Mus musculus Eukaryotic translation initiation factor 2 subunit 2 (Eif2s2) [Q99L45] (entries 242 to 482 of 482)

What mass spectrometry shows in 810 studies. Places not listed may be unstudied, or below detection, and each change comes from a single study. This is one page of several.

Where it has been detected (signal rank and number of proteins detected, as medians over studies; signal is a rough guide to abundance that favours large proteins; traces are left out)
* dentate gyrus granule cell layer: rank 1000 of 3700 (1 study)
* splenic CD4+ T cells: rank 700 of 1700 (1 study)
* glomerulus: rank 1200 of 5100 (4 studies, 670 to 1800)
* gastrocnemius muscle: rank 1000 of 3400 (4 studies, 960 to 1400)
* intestinal crypts: rank 1100 of 3800 (2 studies, 1000 to 1200)
* retina: rank 980 of 3100 (15 studies, middle half 750 to 1100)
* cardiac endothelial cells: rank 820 of 2100 (1 study)
* peritoneal exudate cells: rank 1200 of 4700 (1 study)
* brown adipose tissue: rank 1200 of 4600 (9 studies, middle half 1200 to 1300)
* frontal cortex: rank 1300 of 5400 (2 studies, 1300 to 1400)
* ileum (Mus musculus with Schistosoma mansoni): rank 590 of 1100 (1 study)
* right atrium: rank 1300 of 5500 (2 studies, 1300 to 1400)
* Renca cells: rank 550 of 920 (1 study)
* bone marrow-derived dendritic cells (Mus musculus with Murine coronavirus): rank 920 of 2600 (1 study)
* left atrium: rank 1300 of 5300 (2 studies, 1300 to 1400)
* right ventricle: rank 1300 of 4800 (4 studies, 1100 to 1500)
* Y1 cells: rank 1100 of 3400 (1 study)
* skeletal muscle fibers: rank 820 of 1800 (1 study)
* liver-recruited macrophages: rank 1300 of 4600 (1 study)
* sciatic nerve: rank 1400 of 5500 (6 studies, 1100 to 2400)
* synovial fluid: rank 880 of 2000 (1 study)
* soleus muscle: rank 1400 of 4800 (5 studies, 1100 to 1800)
* circle of Willis: rank 1300 of 4000 (1 study)
* prefrontal cortex: rank 1500 of 5600 (4 studies, 1200 to 1900)
* tail tendon: rank 980 of 2300 (1 study)
* left ventricle: rank 1400 of 4700 (6 studies, 1100 to 1800)
* hematopoietic stem cells: rank 820 of 1500 (3 studies, 610 to 1100)
* pelvis: rank 1600 of 6100 (1 study)
* brain endothelial cells: rank 1400 of 4300 (5 studies, 1100 to 1800)
* kidney tubules: rank 1600 of 6100 (2 studies, 1400 to 1900)
* heart: rank 1400 of 4100 (27 studies, middle half 1000 to 1700)
* skin: rank 1100 of 2600 (4 studies, 690 to 1600)
* glomerular endothelial cells: rank 1400 of 4000 (1 study)
* RIL-175 cells: rank 940 of 1900 (1 study)
* striatum: rank 1600 of 5700 (7 studies, 1200 to 2100)
* alveolar type 2 cells: rank 1300 of 3700 (1 study)
* back skin: rank 1300 of 3600 (1 study)
* brain: rank 1600 of 5100 (41 studies, middle half 1200 to 2200)
* small intestine epithelium: rank 1400 of 4200 (2 studies, 1200 to 1700)
* mesangial cells: rank 1300 of 3500 (1 study)
* spinal cord: rank 1600 of 5300 (2 studies, 1500 to 1800)
* spleen T cells: rank 1300 of 3300 (1 study)
* forearm bone: rank 1800 of 6400 (1 study)
* quadriceps muscle: rank 1400 of 4000 (3 studies, 530 to 2800)
* forepaw: rank 1300 of 3500 (1 study)
* cerebral cortex: rank 1600 of 4800 (14 studies, middle half 1400 to 1700)
* calvaria: rank 1600 of 4600 (1 study)
* kidney abscess (Mus musculus with Staphylococcus aureus): rank 1100 of 2100 (1 study)
* femur: rank 1800 of 6200 (1 study)
* superior mesenteric artery: rank 1200 of 2400 (1 study)
* subcutaneous white adipose tissue: rank 1900 of 6100 (3 studies, 1100 to 2500)
* cortical cultures (Mus musculus with Human alphaherpesvirus 1): rank 1500 of 4100 (1 study)
* peritoneal mast cells: rank 1600 of 4700 (1 study)
* hippocampus: rank 1600 of 4400 (39 studies, middle half 1400 to 2000)
* cortical cultures: rank 1600 of 4200 (1 study)
* cerebrospinal fluid: rank 1300 of 2800 (1 study)
* trachea: rank 880 of 1300 (1 study)
* hypothalamus: rank 1900 of 6000 (7 studies, 870 to 2900)
* kidney (Mus musculus with Mouse kidney parvovirus): rank 1100 of 2100 (1 study)
* cortical projection neurons: rank 950 of 1400 (1 study)
* pulmonary artery smooth muscle cells: rank 1200 of 2200 (1 study)
* monocytic MDSCs: rank 1100 of 1900 (1 study)
* colon absorptive progenitor cells: rank 1000 of 1600 (1 study)
* liver endothelial cells: rank 1600 of 4100 (1 study)
* EpH4 cells: rank 1100 of 1800 (1 study)
* cortico-hippocampal neurons: rank 1600 of 3800 (1 study)
* nucleus accumbens: rank 1500 of 3500 (2 studies, 970 to 2100)
* colon crypt stem cells: rank 1000 of 1600 (1 study)
* ventral tegmental area: rank 1500 of 3200 (1 study)
* saliva: rank 1400 of 2700 (1 study)
* peripheral nerve: rank 1400 of 2900 (1 study)
* cerebellum: rank 1600 of 3600 (11 studies, middle half 1400 to 2400)
* cecal submucosal edema: rank 1200 of 2100 (1 study)
* aortic arch: rank 1200 of 1900 (2 studies, 860 to 1500)
* cultured hippocampal neurons: rank 1800 of 4400 (1 study)
* aorta: rank 1800 of 4400 (3 studies, 1500 to 2000)
* kidney cortex: rank 1200 of 1700 (2 studies, 1100 to 1200)
* corpus callosum: rank 2100 of 5100 (2 studies, 1900 to 2200)
* astrocytes: rank 2400 of 6800 (2 studies, 910 to 3900)
* ear dermis: rank 1300 of 2000 (1 study)
* aortic root: rank 1500 of 2400 (1 study)
* mixed forebrain culture: rank 1800 of 3300 (1 study)
* sperm: rank 2200 of 4600 (2 studies, 2100 to 2200)
* cortex: rank 2400 of 5400 (2 studies, 2300 to 2400)
* mammary xenograft tumor (Homo sapiens with Mus musculus): rank 4200 of 8100 (1 study)

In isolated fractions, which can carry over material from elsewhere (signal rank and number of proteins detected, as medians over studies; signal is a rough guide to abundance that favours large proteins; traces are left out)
* embryonic fibroblasts, chromatin gradient fraction 4: rank 35 of 1900 (1 study)
* embryonic fibroblasts, chromatin gradient fraction 5: rank 36 of 570 (1 study)
* testis, 80S ribosomes: rank 130 of 1400 (1 study)
* MC38 cells, culture medium: rank 150 of 1800 (1 study)
* J774 macrophages, light membranes: rank 200 of 3100 (1 study)
* embryonic fibroblasts, chromatin gradient fraction 3: rank 120 of 990 (1 study)
* stem cells, chromatin: rank 240 of 4300 (1 study)
* embryonic stem cells, nuclear extract: rank 210 of 3200 (2 studies, 99 to 330)
* neocortex, 80S ribosomes: rank 190 of 2200 (1 study)
* embryonic stem cells, nucleus: rank 260 of 4200 (3 studies, 260 to 470)
* blood plasma, extracellular vesicles: rank 160 of 1500 (1 study)
* embryonic stem cells, cytosol: rank 240 of 3300 (1 study)
* embryonic stem cells, ribosome-associated proteins: rank 120 of 730 (1 study)
* embryonic stem cells, mitotic chromosomes: rank 250 of 3100 (1 study)
* embryonic stem cells, ribosome pellet: rank 130 of 730 (1 study)
* liver, extracellular matrix: rank 260 of 2800 (1 study)
* primary myoblasts, cytoplasm: rank 330 of 3800 (1 study)
* C2C12 cells, cytoplasm: rank 450 of 6900 (1 study)
* macrophages, ribosomes: rank 210 of 1400 (1 study)
* embryonic stem cells, chromatin: rank 320 of 3400 (6 studies, 210 to 840)
* liver, post-nuclear supernatant: rank 340 of 3800 (1 study)
* embryonic stem cells, acid-extracted histones: rank 200 of 1200 (1 study)
* GT1-7 cells, light organelle pellet: rank 370 of 3500 (1 study)
* embryonic tissues, ribosomes: rank 150 of 570 (1 study)
* bone marrow, cytoplasm: rank 550 of 7300 (1 study)
* hepatic stellate cells, cytosol: rank 400 of 3100 (1 study)
* pluripotent stem cells, chromatin: rank 540 of 5600 (1 study)
* embryonic fibroblasts, membranes: rank 440 of 3700 (1 study)
* neocortex, polysomes: rank 350 of 2000 (1 study)
* pancreas, soluble fraction: rank 500 of 4000 (1 study)
* small intestinal epithelial cells, cytosol: rank 570 of 4900 (1 study)
* early differentiated embryonic stem cells, chromatin: rank 530 of 4200 (1 study)
* mesothelial cells, cytosol: rank 530 of 4200 (1 study)
* MC3T3-E1 cells, matrix vesicles: rank 350 of 1600 (1 study)
* GT1-7 cells, mitochondria: rank 530 of 3400 (1 study)
* gastrocnemius muscle, soluble fraction: rank 600 of 4300 (1 study)
* MH-S cells, extracellular vesicles: rank 610 of 4300 (1 study)
* embryonic stem cells, cell surface: rank 300 of 1000 (1 study)
* embryonic fibroblasts, chromatin gradient fraction 2: rank 420 of 1900 (1 study)
* gonadal white adipocytes, culture medium: rank 790 of 6900 (1 study)
* brain microvessels, microvascular fragments: rank 940 of 9100 (1 study)
* epiblast stem cells, chromatin: rank 630 of 4000 (1 study)
* embryonic fibroblasts, cytoplasm: rank 440 of 2000 (1 study)
* cortical neurons, membranes: rank 460 of 2100 (1 study)
* liver, cytoplasm: rank 840 of 6600 (1 study)
* leptotene/zygotene spermatocytes, chromatin: rank 430 of 1700 (1 study)
* frontal cortex, synaptosomes: rank 580 of 3000 (1 study)
* dermal microvascular endothelial cells, extracellular vesicles: rank 630 of 3300 (1 study)
* skeletal muscle, cytosol: rank 420 of 1500 (1 study)
* RAW264.7 cells, phagosomes: rank 590 of 2800 (1 study)
* primary hepatocytes, culture medium: rank 610 of 2900 (1 study)
* cancer-associated fibroblasts, culture medium: rank 680 of 3400 (1 study)
* heart left ventricle, soluble fraction: rank 730 of 3800 (1 study)
* retina outer nuclear layer, outer nuclear layer: rank 680 of 3200 (1 study)
* SCLC cells, extracellular vesicles: rank 600 of 2300 (1 study)
* cortical neuron soma, soma: rank 980 of 5800 (1 study)
* iKras PDAC cells, OOPS organic phase: rank 690 of 2800 (1 study)
* retina photoreceptor segments, photoreceptor segments: rank 730 of 3000 (1 study)
* astrocytes, culture medium: rank 790 of 3400 (1 study)
* C2C12 cells, nucleus: rank 1000 of 5800 (1 study)
* bone marrow-derived dendritic cells, phagosomes: rank 670 of 2300 (1 study)
* kidney, nuclear extract: rank 1200 of 7200 (1 study)
* heart, decellularized extracellular matrix: rank 740 of 2600 (1 study)
* iKras PDAC cells, RNA-bound proteins (OOPS interface): rank 780 of 2600 (1 study)
* small intestinal epithelial cells, membranes: rank 1200 of 6400 (1 study)
* T-cell blasts, exosomes: rank 930 of 3500 (1 study)
* spinal cord, insoluble fraction: rank 990 of 3800 (1 study)
* brain and spinal cord, myelin: rank 1100 of 4400 (1 study)
* liver, nuclear extract: rank 1400 of 6500 (1 study)
* cerebral cortex, cytosol: rank 1600 of 8200 (1 study)
* hippocampus, cytosol: rank 1600 of 7800 (1 study)
* hepatic stellate cells, membranes: rank 1100 of 3900 (1 study)
* bone marrow neutrophils, neutrophil extracellular traps: rank 1400 of 4600 (1 study)
* lung, nuclear extract: rank 1900 of 7400 (1 study)
* bone marrow, membranes: rank 2100 of 8500 (1 study)
* cerebral cortex, synaptoneurosomes: rank 2100 of 8600 (1 study)
* striatum, synaptosomes: rank 2300 of 7800 (1 study)

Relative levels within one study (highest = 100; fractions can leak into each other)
* blastocyst 100, morula 64, 8-cell embryo 32, 4-cell embryo 28, down to 1-cell embryo 20
* spleen 100, cerebellum 55, skeletal muscle 33, telencephalon 30, down to heart 12
* liver 100, kidney 61, brain 48
* thymus 100, spleen 50, kidney 14, lung 5
* morula 100, blastocyst 94, 8-cell embryo 74, 4-cell embryo 57, down to MII oocytes 44
* skeletal muscle 100, muscle-tendon junction 88, tendon 45
* BV-2 cells 100, cultured microglia 46, microglia 33
* liver 100, kidney 69, brain 49
* liver 100, small intestine 98, kidney 74, skeletal muscle 61, down to lung 42
* paw skin 100, dorsal root ganglion 70, dorsal spinal cord 34, sciatic nerve 34
* fractions of neural stem cells: cytosol 100, whole 56, nucleus 37
* fractions of 4T1 cells: 2800 g pellet 100, large extracellular vesicles 69, blebbisomes 50, small extracellular vesicles 32, down to motile vesicles 6

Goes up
* LPS + IL-4 stimulation vs naive — primary B cells from mouse lymph nodes, activated in culture — 2.4× (n=3)
* activated vs naive — primary B cells from mouse lymph nodes — 3.2× (n=3)
* LPS and IL-4 (24 h) vs naive — CD19+ B cells sorted from lymph nodes of adult C57BL/6 mice — 2.3× (n=3)
* TLR9 ligand added vs none, in wild-type B cells stimulated with anti-IgM and anti-CD40 — splenic CD23+ B cells from mice, purified and stimulated in vitro — 1.4× (n=4)
* TLR9 ligand added vs none, in Rock1 knockout B cells stimulated with anti-IgM and anti-CD40 — splenic CD23+ B cells from mice, purified and stimulated in vitro — 1.3× (n=4)
* anti-CD40 (40 h) vs naive — B cells purified from lymph nodes of adult C57BL/6 mice — 2× (n=3)
* anti-CD40 + IL-4 (40 h) vs naive — B cells purified from lymph nodes of adult C57BL/6 mice — 2.2× (n=3)
* anti-IgM (40 h) vs naive — B cells purified from lymph nodes of adult C57BL/6 mice — 2.7× (n=3)
* anti-IgM + anti-CD40 (40 h) vs naive — B cells purified from lymph nodes of adult C57BL/6 mice — 3.1× (n=3); this study has 2 more such comparisons
* blastocyst vs full-grown oocyte — blastocysts from C57BL/6J female x PWK/PhJ male mice, cultured in vitro from 8-cell embryos vs full-grown oocytes of C57BL/6J female mice — 2.6× (n=2)
* Compound 27 Elovl1 inhibitor (7 days) vs vehicle — membrane fraction of bone marrow cells from INR leukemic mice co-cultured with bone marrow endothelial cells — 1.9× (n=3)
* 24 h anti-CD3/CD28 activation vs resting, wild type — naive CD4 T cells sorted from lymph nodes of mice — 2.1× (n=3)
* CD3/CD28 stimulation for 48 h vs not stimulated, Foxk1 knockout — CD8+ T cells from wild-type mice — 2.1× (n=4)
* Citrobacter rodentium infection (14 days) vs uninfected, in epithelial Dhps-deleted mice — isolated colonic epithelial cells of mice — 2.1× (n=3)
* C. rodentium-attached vs non-attached cells, wild-type infection at 6 dpi — EpCAM+ colonic epithelial cells sorted from distal colon of C57BL/6 mice — 1.4× (n=3)
* 2i + LIF medium vs serum + LIF medium — chromatin purified by SPACE from 46C mouse embryonic stem cells — 2.1× (n=2)
* Bud23 knockout (Mck-Cre) vs Cre-negative littermate control — hearts of 26-day-old Bud23 fl/fl mice — 1.5× (n=3)
* heterozygous Chchd10 mutant knock-in vs wild type — heart tissue of mice — 1.5× (n=4)
* Rbm20 R636Q knock-in vs wild type — NP-40 soluble fraction of left ventricles of 14-17 week old mice — 1.4× (n=6)
* Pam3CSK4 (100 ng/mL, 6 h) vs untreated — immortalized bone-marrow-derived macrophages from mice — 1.6× (n=3)
* bleomycin vs saline, in Vcan heterozygous mice — lung tissue of mice — 2.1× (n=3)
* 24 h activation with anti-CD3/CD28 vs resting, young mice — naive CD4+ T cells purified from spleens of mice — 2× (n=3)
* valinomycin vs vehicle — mouse NIH-3T3 fibroblasts — 2.3× (n=3)
* Pkp2 conditional knockout vs control — right ventricle of mice — 1.4× (n=5)
* activated (CD11a-positive) vs control (CD11a-negative) CD4+ T cells, in P2rx7 knockout mice — flow-sorted splenic CD4+ T cells from Plasmodium chabaudi-infected mice at day 6 of infection — 1.8× (n=3)
* cold (5 °C) vs thermoneutral (30 °C), 3 weeks — subcutaneous white adipose tissue of male C57BL/6J mice — 1.5× (n=5)

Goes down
* 4 weeks vs 1 week of age — brain of C57BL/6J mice — 1.6× (n=9)
* DSS colitis day 80 vs healthy — decellularized extracellular matrix of colon from mice — 1.5× (n=5)
* 120 h vs 0 h — mouse embryonic stem cell-derived gastruloids — 1.6× (n=3)
* DEN-induced tumor vs saline-treated liver — mitochondria isolated from liver of adult C3H/HeJ mice — 2.2× (n=8)
* day 21 vs day 7 of osteogenic differentiation — matrix vesicles isolated from extracellular matrix of MC3T3-E1 mouse osteoblast cultures — 1.7× (n=3)
* tirapazamine-resistant subline (kept in 5 µM tirapazamine) vs parental line — mouse MH22a hepatoma cells — 1.4× (n=3)
* valinomycin with oleic acid vs valinomycin alone — mouse NIH-3T3 fibroblasts — 2.3× (n=3)
* 24 h 2D culture of primary hepatocytes vs whole liver — primary hepatocytes isolated from liver of adult male C57BL/6NTac mice and 2D-cultured vs liver of adult male C57BL/6NTac mice — 3.4× (n=8)
* 14-week-old vs 4-week-old females — sciatic nerve of C57BL/6J mice — 1.7× (n=3)

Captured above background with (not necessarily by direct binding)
* Myc-BirA*-TRIM9 deltaRING pull-down vs Myc-BirA* alone — streptavidin pull-downs of biotinylated proteins from cultured mouse embryonic cortical neurons — 2.5× (n=2)
* anti-GR pull-down vs IgG pull-down, in wild-type cells — anti-GR ChIP pull-downs from mouse embryonic fibroblasts — quantified only in wild-type GR (n=3)
* FLAG-Eif4a2 isoform 1 pull-down vs empty FLAG vector — anti-FLAG pull-downs from Eif4a2-knockout mouse embryonic stem cells — 3× (n=3)
* wild-type Morc3-3xFLAG rescue pull-down vs untagged control pull-down — anti-FLAG pull-downs from crosslinked chromatin of mouse embryonic stem cells — quantified only in Morc3 wt rescue (n=3)
* BMAL1 pull-down vs IgG control, ZT10 — chromatin immunoprecipitates from formaldehyde-crosslinked lung of C57BL/6N mice — 2.2× (n=3)
* poly(A:U) vs poly(U) — nucleic acid affinity pull-downs from lysates of mouse RAW 264.7 macrophages — 9.3× (n=4)

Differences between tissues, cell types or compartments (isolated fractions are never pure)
* MoVes vs small EVs — extracellular vesicles from mouse 4T1 breast cancer cells — 4.4× lower (n=3)
* MoVes vs large EVs — extracellular vesicles from mouse 4T1 breast cancer cells — 12× lower (n=3)
* brain capillary fraction vs whole brain lysate — Mus musculus — 1.6× lower (n=4)
* dorsal spinal cord vs dorsal root ganglia — Mus musculus — 2× lower (n=6)
* heart vs skeletal muscle — Mus musculus — 2.6× lower (n=4)
* kidney vs brain — Mus musculus — 1.4× higher (n=2)
* liver vs brain — Mus musculus — 2.1× higher (n=2)
* liver vs brain — Mus musculus — 2× higher (n=2)
* lung vs liver, ZT7 — Mus musculus nuclear extract — 2.9× lower (n=3)
* nucleus vs whole cell input — mouse neural stem cells — 1.5× lower (n=4)
* nucleus vs cytosol — mouse neural stem cells — 2.8× lower (n=4)
* TIS vs parental cell lysate — Mus musculus T-cell blasts — 3.9× lower (n=3)
* exosomes vs parental cell lysate — Mus musculus T-cell blasts — 3.3× lower (n=3)
* TIS vs parental cell lysate — Mus musculus T-cell blasts — 2.8× lower (n=3)
* exosomes vs parental cell lysate — Mus musculus T-cell blasts — 2.8× lower (n=3)
* telencephalon vs cerebellum — Mus musculus — 2× lower (n=4)
* tendon vs central muscle — soleus muscle of mice, dissected into parts — 2.2× lower (n=4)
* tendon vs muscle-tendon junction — soleus muscle of mice, dissected into parts — 2.1× lower (n=4)
* thymus vs spleen — Mus musculus — 1.8× higher (n=3)

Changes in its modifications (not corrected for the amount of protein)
* S105 phosphorylation (Q99L45): JAK2 V617F vs wild-type JAK2, both untreated — mouse Ba/F3 pro-B cells expressing JAK2 — 1.9× higher (n=4)
* S105 phosphorylation (Q99L45): 32 °C vs 37 °C, both in 350 mOsm/l medium — quiescent primary lung fibroblasts from mice, grown to confluence in culture — 1.5× lower (n=2)
* S13 phosphorylation (Q99L45): Ybx1 shRNA knockdown vs non-targeting shRNA — mouse Ba/F3 pro-B cells expressing JAK2 V617F — 1.6× higher (n=4)
* S13 phosphorylation (Q99L45): etoposide (0.5 µM, 4 h) vs untreated — mouse embryonic stem cells grown in SILAC medium — 2.6× lower (n=2)
* S2 phosphorylation (Q99L45): JAK2 V617F vs wild-type JAK2, both untreated — mouse Ba/F3 pro-B cells expressing JAK2 — 1.7× higher (n=4)
* S2 phosphorylation (Q99L45): ruxolitinib and EPO vs EPO alone, wild-type JAK2 — mouse Ba/F3 pro-B cells expressing JAK2 — 1.7× higher (n=4)
* S2 phosphorylation (Q99L45): Fgfr2 lacking exon 18 overexpression vs GFP — mouse NMuMG mammary epithelial cells stably expressing the indicated construct — 1.5× higher (n=4)